Title: Protein content of wild-type mouse retina (1 to 318 of 4776)

Whole retinas from wild-type mice were lysed and their proteins measured by label-free mass spectrometry. These mice are the controls for a line carrying a mutation in Gpatch11, a gene linked to Leber congenital amaurosis, a severe blindness that begins in childhood.

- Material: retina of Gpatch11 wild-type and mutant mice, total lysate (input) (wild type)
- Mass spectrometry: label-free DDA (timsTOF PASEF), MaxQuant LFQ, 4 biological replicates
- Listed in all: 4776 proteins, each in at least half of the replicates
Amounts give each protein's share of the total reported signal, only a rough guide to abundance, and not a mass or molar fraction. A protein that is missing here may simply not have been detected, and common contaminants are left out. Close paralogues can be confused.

1. H4c1 (Histone H4)  33000 ppm
2. H2bc4/H2bc9/H2bc7 (Histone H2B type 1-C/E/G)  33000 ppm
3. Hist1h2af/Hist1h2ap/Hist1h2ao/… (Histone H2A type 1-F)  31000 ppm
4. H3c2/H3c1 (Histone H3.2)  30000 ppm
5. Gapdh (Glyceraldehyde-3-phosphate dehydrogenase)  20000 ppm
6. Eno1 (Alpha-enolase)  16000 ppm
7. Tuba1a/Tuba3a (Tubulin alpha-1A chain)  14000 ppm
8. Actb (Actin, cytoplasmic 1)  12000 ppm
9. H1-2 (Histone H1.2)  11000 ppm
10. Kxd1 (Polyubiquitin-C)  10000 ppm
11. Gnat1 (Guanine nucleotide-binding protein G(t) subunit alpha-1)  9400 ppm
12. Rho (Rhodopsin)  8900 ppm
13. Tubb2a (Tubulin beta-2A chain)  8700 ppm
14. Tubb4b (Tubulin beta-4B chain)  8300 ppm
15. Ckb (Creatine kinase B-type)  7700 ppm
16. H1-4 (Histone H1.4)  7300 ppm
17. Sag (S-arrestin)  7200 ppm
18. Pkm (Pyruvate kinase PKM)  6900 ppm
19. Gnb1 (Guanine nucleotide-binding protein G(I)/G(S)/G(T) subunit beta-1)  6400 ppm
20. Tubb5 (Tubulin beta-5 chain)  6300 ppm
21. Hist2h2aa1/H2ac20 (Histone H2A type 2-A)  6200 ppm
22. Ldha (L-lactate dehydrogenase A chain)  6200 ppm
23. Pgk1 (Phosphoglycerate kinase 1)  5900 ppm
24. Glul (Glutamine synthetase)  5500 ppm
25. Tpi1 (Triosephosphate isomerase)  5000 ppm
26. Hsp90aa1 (Heat shock protein HSP 90-alpha)  5000 ppm
27. Aldoa (Fructose-bisphosphate aldolase A)  4900 ppm
28. Atp1a3 (Sodium/potassium-transporting ATPase subunit alpha-3)  4700 ppm
29. H2az2/H2az1 (Histone H2A.V)  4300 ppm
30. Slc25a4 (ADP/ATP translocase 1)  4100 ppm
31. H1f3 (H15 domain-containing protein)  3700 ppm
32. Hspa8 (Heat shock cognate 71 kDa protein)  3600 ppm
33. Mdh1 (Malate dehydrogenase, cytoplasmic)  3400 ppm
34. Pgam1 (Phosphoglycerate mutase 1)  3400 ppm
35. Atp5f1b (ATP synthase F(1) complex catalytic subunit beta, mitochondrial)  3300 ppm
36. Atp5f1a (ATP synthase F(1) complex subunit alpha, mitochondrial)  3300 ppm
37. Hmgn2 (Non-histone chromosomal protein HMG-17)  3200 ppm
38. Ywhaz (14-3-3 protein zeta/delta)  3200 ppm
39. Hnrnpa2b1 (Heterogeneous nuclear ribonucleoproteins A2/B1)  2900 ppm
40. Hmgb1 (High mobility group protein B1)  2900 ppm
41. Prdx2 (Peroxiredoxin-2)  2800 ppm
42. Dpysl2 (Dihydropyrimidinase-related protein 2)  2800 ppm
43. Eef1a1 (Elongation factor 1-alpha 1)  2700 ppm
44. Pebp1 (Phosphatidylethanolamine-binding protein 1)  2600 ppm
45. Ppia (Peptidyl-prolyl cis-trans isomerase A)  2600 ppm
46. Pdc (Phosducin)  2600 ppm
47. Ca2 (Carbonic anhydrase 2)  2600 ppm
48. Hivep3 (Transcription factor HIVEP3)  2600 ppm
49. Hnrnpd (Heterogeneous nuclear ribonucleoprotein D0)  2500 ppm
50. Dpysl3 (Dihydropyrimidinase-like 3)  2500 ppm
51. Dmd (Dystrophin)  2400 ppm
52. Mif (Macrophage migration inhibitory factor)  2400 ppm
53. Mdh2 (Malate dehydrogenase, mitochondrial)  2400 ppm
54. Atp1b1 (Sodium/potassium-transporting ATPase subunit beta-1)  2300 ppm
55. H1-5 (Histone H1.5)  2300 ppm
56. Hsp90ab1 (Heat shock protein HSP 90-beta)  2300 ppm
57. Vdac1 (Non-selective voltage-gated ion channel VDAC1)  2200 ppm
58. Anp32a (Acidic leucine-rich nuclear phosphoprotein 32 family member A)  2100 ppm
59. Sncb (Beta-synuclein)  2100 ppm
60. Gm5409 (trypsin)  2000 ppm
61. Rab6a (Ras-related protein Rab-6A)  2000 ppm
62. Ywhae (14-3-3 protein epsilon)  1900 ppm
63. Hnrnpk (Heterogeneous nuclear ribonucleoprotein K)  1900 ppm
64. Gnao1 (Guanine nucleotide-binding protein G(o) subunit alpha)  1900 ppm
65. Slc25a3 (Solute carrier family 25 member 3)  1900 ppm
66. Rcvrn (Recoverin)  1800 ppm
67. H1-0 (Histone H1.0)  1800 ppm
68. Ptma (Prothymosin alpha)  1800 ppm
69. Syp (Synaptophysin)  1800 ppm
70. Hnrnpa3 (Heterogeneous nuclear ribonucleoprotein A3)  1800 ppm
71. Ptms (Ptms protein)  1800 ppm
72. Vim (Vimentin)  1800 ppm
73. Tma7 (Translation machinery-associated protein 7)  1800 ppm
74. Tkt (Transketolase)  1800 ppm
75. Cfl1 (Cofilin-1)  1800 ppm
76. Hnrnph1 (Heterogeneous nuclear ribonucleoprotein H)  1800 ppm
77. Hnrnpu (Heterogeneous nuclear ribonucleoprotein U)  1700 ppm
78. Slc25a5 (ADP/ATP translocase 2)  1700 ppm
79. H1-1 (Histone H1.1)  1700 ppm
80. Hba (Hemoglobin subunit alpha)  1700 ppm
81. Anp32e (Acidic leucine-rich nuclear phosphoprotein 32 family member E)  1600 ppm
82. Rbmxl1 (RNA binding motif protein, X-linked-like-1)  1600 ppm
83. Lmnb1 (Lamin-B1)  1600 ppm
84. Got1 (Aspartate aminotransferase, cytoplasmic)  1600 ppm
85. Basp1 (Brain acid soluble protein 1)  1600 ppm
86. Got2 (Aspartate aminotransferase, mitochondrial)  1600 ppm
87. COX2 (Cytochrome c oxidase subunit 2)  1600 ppm
88. Ncam1 (Neural cell adhesion molecule 1)  1500 ppm
89. Arf1/Arf3 (ADP-ribosylation factor 1)  1500 ppm
90. Hmgb2 (High mobility group protein B2)  1500 ppm
91. Calb2 (Calretinin)  1500 ppm
92. Crnkl1 (Crooked neck-like protein 1)  1500 ppm
93. Macroh2a1 (Core histone macro-H2A.1)  1500 ppm
94. Rs1 (Retinoschisin)  1500 ppm
95. Gpi (Glucose-6-phosphate isomerase)  1400 ppm
96. Rlbp1 (Retinaldehyde-binding protein 1)  1400 ppm
97. Syt1 (Synaptotagmin-1)  1400 ppm
98. Stxbp1 (Syntaxin-binding protein 1)  1400 ppm
99. H2bc26/H2bu2 (Histone H2B type 3-B)  1400 ppm
100. Hnrnpa1 (Heterogeneous nuclear ribonucleoprotein A1)  1400 ppm
101. Atp6v0c (V-type proton ATPase 16 kDa proteolipid subunit c)  1400 ppm
102. Actg1 (Gamma actin-like protein)  1300 ppm
103. Crym (Ketimine reductase mu-crystallin)  1300 ppm
104. Prss3b (trypsin)  1300 ppm
105. Cltc (Clathrin heavy chain 1)  1300 ppm
106. Acat1 (Acetyl-CoA acetyltransferase, mitochondrial)  1300 ppm
107. Aldoc (Fructose-bisphosphate aldolase C)  1300 ppm
108. Arrb1 (Beta-arrestin-1)  1300 ppm
109. Calm3/Calm2/Calm1 (Calmodulin-3)  1300 ppm
110. Hsp90b1 (Endoplasmin)  1300 ppm
111. Rab1a (Ras-related protein Rab-1A)  1300 ppm
112. Slc4a7 (Anion exchange protein)  1300 ppm
113. Slc1a3 (Excitatory amino acid transporter 1)  1300 ppm
114. Rab3a (Ras-related protein Rab-3A)  1300 ppm
115. Sfpq (Splicing factor, proline- and glutamine-rich)  1200 ppm
116. Acta1 (Actin, alpha skeletal muscle)  1200 ppm
117. Ncl (Nucleolin)  1200 ppm
118. Macroh2a2 (Core histone macro-H2A.2)  1200 ppm
119. Glo1 (Lactoylglutathione lyase)  1200 ppm
120. Ndufa4 (Cytochrome c oxidase subunit NDUFA4)  1200 ppm
121. Dbi (Acyl-CoA-binding protein)  1200 ppm
122. Nsf (Vesicle-fusing ATPase)  1100 ppm
123. Hnrnpab (Heterogeneous nuclear ribonucleoprotein A/B)  1100 ppm
124. Pcbp3 (Poly(rC)-binding protein 3)  1100 ppm
125. Uchl1 (Ubiquitin carboxyl-terminal hydrolase isozyme L1)  1100 ppm
126. Mapre2 (Microtubule-associated protein RP/EB family member 2)  1100 ppm
127. Rom1 (Rod outer segment membrane protein 1)  1100 ppm
128. Hnrnpc (Heterogeneous nuclear ribonucleoproteins C1/C2)  1100 ppm
129. Ywhab (14-3-3 protein beta/alpha)  1100 ppm
130. Prdx4 (Peroxiredoxin-4)  1100 ppm
131. Slf2 (Uncharacterized protein)  1000 ppm
132. Pkp4 (Plakophilin-4)  1000 ppm
133. Ywhaq (14-3-3 protein theta)  1000 ppm
134. Tuba1b (Tubulin alpha-1B chain)  1000 ppm
135. Epb41l2 (Band 4.1-like protein 2)  1000 ppm
136. Niban2 (Protein Niban 2)  1000 ppm
137. Psip1 (PC4 and SFRS1-interacting protein)  1000 ppm
138. Park7 (Parkinson disease protein 7 homolog)  1000 ppm
139. Dpysl4 (Dihydropyrimidinase-related protein 4)  1000 ppm
140. Cox4i1 (Cytochrome c oxidase subunit 4 isoform 1, mitochondrial)  990 ppm
141. Prdx6 (Peroxiredoxin-6)  990 ppm
142. Ran (GTP-binding nuclear protein Ran)  980 ppm
143. Ddx39b (Spliceosome RNA helicase Ddx39b)  980 ppm
144. Hnrnpl (Heterogeneous nuclear ribonucleoprotein L)  970 ppm
145. Pcbp2 (Poly(rC)-binding protein 2)  970 ppm
146. Atp6v1b2 (V-type proton ATPase subunit B, brain isoform)  960 ppm
147. Hp1bp3 (Heterochromatin protein 1-binding protein 3)  940 ppm
148. Slc6a1 (Sodium- and chloride-dependent GABA transporter 1)  940 ppm
149. Ddx5 (Probable ATP-dependent RNA helicase DDX5)  940 ppm
150. Sod1 (Superoxide dismutase [Cu-Zn])  930 ppm
151. Uba1 (Ubiquitin-like modifier-activating enzyme 1)  930 ppm
152. Aco2 (Aconitate hydratase, mitochondrial)  920 ppm
153. Rdh12 (Retinol dehydrogenase 12)  910 ppm
154. Ldhb (L-lactate dehydrogenase B chain)  910 ppm
155. Snap25 (Synaptosomal-associated protein 25)  910 ppm
156. Atp5pd (ATP synthase peripheral stalk subunit d, mitochondrial)  910 ppm
157. Vdac3 (Non-selective voltage-gated ion channel VDAC3)  900 ppm
158. Sumo2 (Small ubiquitin-related modifier 2)  900 ppm
159. Nono (Non-POU domain-containing octamer-binding protein)  890 ppm
160. 2900026A02Rik (RIKEN cDNA 2900026A02 gene)  890 ppm
161. Prph2 (Peripherin-2)  880 ppm
162. Atp6v1a (V-type proton ATPase catalytic subunit A)  880 ppm
163. Ywhag (14-3-3 protein gamma)  880 ppm
164. Cs (Citrate synthase, mitochondrial)  870 ppm
165. Gstp1/Gstp2 (Glutathione S-transferase P 1)  870 ppm
166. Fam169a (Soluble lamin-associated protein of 75 kDa)  860 ppm
167. Atp5po (ATP synthase peripheral stalk subunit OSCP, mitochondrial)  860 ppm
168. Hnrnpm (Heterogeneous nuclear ribonucleoprotein M)  850 ppm
169. Cbx3 (Chromobox protein homolog 3)  850 ppm
170. Slc12a5 (Solute carrier family 12 member 5)  850 ppm
171. Atp1b2 (Sodium/potassium-transporting ATPase subunit beta-2)  850 ppm
172. Eef1b (Elongation factor 1-beta)  850 ppm
173. Hmgn1 (Non-histone chromosomal protein HMG-14)  830 ppm
174. Atp6v1e1 (V-type proton ATPase subunit E 1)  830 ppm
175. Atp5f1c (ATP synthase F(1) complex subunit gamma, mitochondrial)  820 ppm
176. Hnrnpa0 (Heterogeneous nuclear ribonucleoprotein A0)  820 ppm
177. Rab8a (Ras-related protein Rab-8A)  810 ppm
178. Atp1a1 (Sodium/potassium-transporting ATPase subunit alpha-1)  810 ppm
179. Srsf3 (Serine/arginine-rich splicing factor 3)  800 ppm
180. Crmp1 (Dihydropyrimidinase-related protein 1)  800 ppm
181. Sod2 (Superoxide dismutase [Mn], mitochondrial)  790 ppm
182. Nme2 (Nucleoside diphosphate kinase B)  790 ppm
183. Calr (Calreticulin)  790 ppm
184. Prdx1 (Peroxiredoxin-1)  790 ppm
185. Matr3 (Matrin-3)  790 ppm
186. Zc3h7b (Zinc finger CCCH type containing 7B)  790 ppm
187. Hprt1 (Hypoxanthine-guanine phosphoribosyltransferase)  780 ppm
188. Pde6a (Rod cGMP-specific 3',5'-cyclic phosphodiesterase subunit alpha)  770 ppm
189. Eno2 (Gamma-enolase)  770 ppm
190. Kif27 (Kinesin-like protein KIF27)  770 ppm
191. Rpl18 (Large ribosomal subunit protein eL18)  760 ppm
192. Ckmt1 (Creatine kinase U-type, mitochondrial)  760 ppm
193. Rplp2 (Large ribosomal subunit protein P2)  760 ppm
194. Vdac2 (Non-selective voltage-gated ion channel VDAC2)  760 ppm
195. Vamp2 (Vesicle-associated membrane protein 2)  750 ppm
196. Bsg (Basigin)  750 ppm
197. Rtn4 (Reticulon-4)  750 ppm
198. Hspa5 (Endoplasmic reticulum chaperone BiP)  740 ppm
199. Plp2 (Proteolipid protein 2)  740 ppm
200. Impdh1 (Inosine-5'-monophosphate dehydrogenase 1)  740 ppm
201. H1f10 (H1 histone family, member X)  740 ppm
202. Gdi1 (Rab GDP dissociation inhibitor alpha)  730 ppm
203. Hmgb3 (High mobility group protein B3)  720 ppm
204. Srsf4 (Serine/arginine-rich splicing factor 4)  710 ppm
205. Tubb2b (Tubulin beta-2B chain)  710 ppm
206. Nefl (Neurofilament light polypeptide)  710 ppm
207. Rpl7a (Large ribosomal subunit protein eL8)  700 ppm
208. Fus (RNA-binding protein FUS)  690 ppm
209. Cadm1 (Cell adhesion molecule 1)  690 ppm
210. Dnm1 (Dynamin-1)  690 ppm
211. Atp5mf (ATP synthase F(0) complex subunit f, mitochondrial)  690 ppm
212. Uqcrc2 (Cytochrome b-c1 complex subunit 2, mitochondrial)  680 ppm
213. Vcp (Transitional endoplasmic reticulum ATPase)  680 ppm
214. Camk2d (Calcium/calmodulin-dependent protein kinase type II subunit delta)  670 ppm
215. Gnb3 (Guanine nucleotide-binding protein G(I)/G(S)/G(T) subunit beta-3)  670 ppm
216. Alyref (THO complex subunit 4)  670 ppm
217. Slc16a1 (Monocarboxylate transporter 1)  660 ppm
218. Atp5mg (ATP synthase F(0) complex subunit g, mitochondrial)  660 ppm
219. Idh3a (Isocitrate dehydrogenase [NAD] subunit alpha, mitochondrial)  660 ppm
220. Hnrnpf (Heterogeneous nuclear ribonucleoprotein F)  660 ppm
221. Srsf2 (Serine/arginine-rich splicing factor 2)  650 ppm
222. Dstn (Destrin)  650 ppm
223. Snrpd3 (Small nuclear ribonucleoprotein Sm D3)  650 ppm
224. Pfn2 (Profilin-2)  650 ppm
225. Cycs (Cytochrome c, somatic)  650 ppm
226. Hspd1 (60 kDa heat shock protein, mitochondrial)  650 ppm
227. Dynll2 (Dynein light chain 2, cytoplasmic)  640 ppm
228. Erh (Enhancer of rudimentary homolog)  640 ppm
229. Arl3 (ADP-ribosylation factor-like protein 3)  640 ppm
230. Gpm6a (Neuronal membrane glycoprotein M6-a)  640 ppm
231. Canx (Calnexin)  640 ppm
232. Rtn1 (Reticulon-1)  640 ppm
233. Dync1h1 (Cytoplasmic dynein 1 heavy chain 1)  630 ppm
234. Hk1 (Hexokinase-1)  620 ppm
235. Elavl1 (ELAV-like protein 1)  620 ppm
236. Tubb3 (Tubulin beta-3 chain)  620 ppm
237. Hint1 (Adenosine 5'-monophosphoramidase HINT1)  620 ppm
238. Dnajc5 (DnaJ homolog subfamily C member 5)  620 ppm
239. Mgarp (Protein MGARP)  620 ppm
240. Pde6g (Retinal rod rhodopsin-sensitive cGMP 3',5'-cyclic phosphodiesterase subunit gamma)  620 ppm
241. Map1b (Microtubule-associated protein 1B)  610 ppm
242. Wdr1 (WD repeat-containing protein 1)  600 ppm
243. Hmga1 (High mobility group protein HMG-I/HMG-Y)  600 ppm
244. Stx3 (Syntaxin-3)  600 ppm
245. Cox6c (Cytochrome c oxidase subunit 6C)  600 ppm
246. Pdia3 (Protein disulfide-isomerase A3)  600 ppm
247. Slc2a1 (Solute carrier family 2, facilitated glucose transporter member 1)  590 ppm
248. Pfkl (ATP-dependent 6-phosphofructokinase, liver type)  590 ppm
249. Hdgf (Hepatoma-derived growth factor)  590 ppm
250. Rpl11 (Large ribosomal subunit protein uL5)  590 ppm
251. Txn (Thioredoxin)  580 ppm
252. Ube2n (Ubiquitin-conjugating enzyme E2 N)  580 ppm
253. Rps3 (Small ribosomal subunit protein uS3)  580 ppm
254. Rplp0 (Large ribosomal subunit protein uL10)  580 ppm
255. Prdx5 (Peroxiredoxin-5, mitochondrial)  580 ppm
256. Tardbp (TAR DNA-binding protein 43)  580 ppm
257. Atp5f1d (ATP synthase F(1) complex subunit delta, mitochondrial)  580 ppm
258. Tubb4a (Tubulin beta-4A chain)  580 ppm
259. Hnrnpr (Heterogeneous nuclear ribonucleoprotein Q)  580 ppm
260. Srsf1 (Serine/arginine-rich splicing factor 1)  570 ppm
261. Cyc1 (Cytochrome c1, heme protein, mitochondrial)  570 ppm
262. Set (Protein SET)  570 ppm
263. Ewsr1 (RNA-binding protein EWS)  570 ppm
264. Gulo (L-gulonolactone oxidase)  560 ppm
265. Septin7 (Septin-7)  560 ppm
266. Cox5a (Cytochrome c oxidase subunit 5A, mitochondrial)  560 ppm
267. Ilf2 (Interleukin enhancer-binding factor 2)  550 ppm
268. Nap1l1 (Nucleosome assembly protein 1-like 1)  550 ppm
269. Isyna1 (Inositol-3-phosphate synthase 1)  550 ppm
270. Rpsa (Small ribosomal subunit protein uS2)  550 ppm
271. Cirbp (Cold-inducible RNA-binding protein)  550 ppm
272. Taldo1 (Transaldolase)  550 ppm
273. Larp4b (La-related protein 4B)  550 ppm
274. Pfn1 (Profilin-1)  550 ppm
275. Eif4a1 (Eukaryotic initiation factor 4A-I)  540 ppm
276. Fkbp1a (Peptidyl-prolyl cis-trans isomerase FKBP1A)  540 ppm
277. Epb41 (Protein 4.1)  540 ppm
278. U2af2 (Splicing factor U2AF 65 kDa subunit)  530 ppm
279. Rps16 (Small ribosomal subunit protein uS9)  530 ppm
280. Stx1b (Syntaxin-1B)  530 ppm
281. Alb (Albumin)  530 ppm
282. Hspe1 (10 kDa heat shock protein, mitochondrial)  520 ppm
283. Dhx9 (ATP-dependent RNA helicase A)  520 ppm
284. Ap1b1 (AP complex subunit beta)  510 ppm
285. Snrpe (Small nuclear ribonucleoprotein E)  510 ppm
286. Sub1 (Activated RNA polymerase II transcriptional coactivator p15)  510 ppm
287. Vsnl1 (Visinin-like protein 1)  510 ppm
288. Hnrnpul2 (Heterogeneous nuclear ribonucleoprotein U-like protein 2)  510 ppm
289. Rps24 (Small ribosomal subunit protein eS24)  510 ppm
290. Rab5a (Ras-related protein Rab-5A)  510 ppm
291. Atp6v1h (V-type proton ATPase subunit H)  510 ppm
292. Hspa4l (Heat shock 70 kDa protein 4L)  510 ppm
293. Actr1a (Alpha-centractin)  510 ppm
294. Cct2 (T-complex protein 1 subunit beta)  510 ppm
295. Rpl24 (Large ribosomal subunit protein eL24)  510 ppm
296. Rnf181 (E3 ubiquitin-protein ligase RNF181)  500 ppm
297. Ahcy (Adenosylhomocysteinase)  500 ppm
298. Pafah1b2 (Platelet-activating factor acetylhydrolase IB subunit alpha2)  500 ppm
299. Prkar2a (cAMP-dependent protein kinase type II-alpha regulatory subunit)  500 ppm
300. Cct8 (T-complex protein 1 subunit theta)  500 ppm
301. Acly (ATP-citrate synthase)  490 ppm
302. Rpl7 (Large ribosomal subunit protein uL30)  490 ppm
303. Uqcrc1 (Cytochrome b-c1 complex subunit 1, mitochondrial)  490 ppm
304. Atp6v0d1 (V-type proton ATPase subunit d 1)  490 ppm
305. Ddah2 (Putative hydrolase DDAH2)  490 ppm
306. Atp1b3 (Sodium/potassium-transporting ATPase subunit beta-3)  490 ppm
307. Ube2v1 (Ubiquitin-conjugating enzyme E2 variant 1)  490 ppm
308. Scgn (Secretagogin)  490 ppm
309. Ctsd (Cathepsin D)  490 ppm
310. Rac1/Rac2 (Ras-related C3 botulinum toxin substrate 1)  490 ppm
311. Hspa1a/Hspa1b (Heat shock 70 kDa protein 1A)  480 ppm
312. Rps28 (Small ribosomal subunit protein eS28)  480 ppm
313. Map4 (Microtubule-associated protein)  480 ppm
314. Hdgfl3 (Hepatoma-derived growth factor-related protein 3)  480 ppm
315. Ddx17 (Probable ATP-dependent RNA helicase DDX17)  480 ppm
316. Sh3gl2 (Endophilin-A1)  480 ppm
317. Dnm2 (Dynamin-2)  470 ppm
318. Sec22b (Vesicle-trafficking protein SEC22b)  470 ppm

Besides histones and glycolytic enzymes, the most abundant proteins include the rod phototransduction machinery: rhodopsin, rod transducin alpha (Gnat1), S-arrestin and phosducin. Values are each protein's share of the total measured protein signal, not absolute amounts.